**RPS6A – Small ribosomal subunit protein eS6A in Saccharomyces cerevisiae**

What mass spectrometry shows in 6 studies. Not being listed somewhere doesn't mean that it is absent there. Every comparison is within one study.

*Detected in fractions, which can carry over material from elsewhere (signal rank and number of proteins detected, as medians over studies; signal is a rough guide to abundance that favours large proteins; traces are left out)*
- cultured cells, carbonate-washed membranes — no. 36 of 2900 (1 study)
- cultured cells, chromatin — no. 47 of 4000 (1 study)
- cultured cells, crude membranes — no. 62 of 3500 (1 study)
- cultured cells, ER membranes, Rtn1 immunoisolation — no. 62 of 2300 (1 study)
- cultured cells, ER membranes, Elo3 immunoisolation — no. 93 of 2100 (1 study)
- cultured cells, vacuoles — no. 300 of 1100 (1 study)

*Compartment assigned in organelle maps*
- ribosome — yeast cells

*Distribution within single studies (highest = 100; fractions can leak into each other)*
- fractions of cultured cells: carbonate-washed membranes 100, crude membranes 75, whole 48, ER membranes, Rtn1 immunoisolation 35

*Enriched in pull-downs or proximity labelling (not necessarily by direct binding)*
- TAP pull-downs from Saccharomyces cerevisiae BY4741 cells grown in YPD; Prp43-TAP pull-down vs untagged control pull-down: 8.8× (n=4)

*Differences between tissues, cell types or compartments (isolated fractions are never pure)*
- Saccharomyces cerevisiae cells expressing Rtn1 bait grown in SCD complete medium; Rtn1-isolated ER membranes vs whole cell lysate: 1.6× higher (n=3)